Macaca fascicularis NECAP endocytosis associated 1 (NECAP1)

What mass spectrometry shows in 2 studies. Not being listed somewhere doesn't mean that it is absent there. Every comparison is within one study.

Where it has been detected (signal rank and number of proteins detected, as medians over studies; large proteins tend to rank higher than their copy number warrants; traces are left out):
- cerebral cortex	rank 1100 of 5300 (1 study)
- spinal cord	rank 1700 of 5200 (1 study)

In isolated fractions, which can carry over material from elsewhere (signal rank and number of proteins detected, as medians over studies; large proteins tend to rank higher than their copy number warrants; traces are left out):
- cerebral cortex, synaptosomes	rank 200 of 7900 (1 study)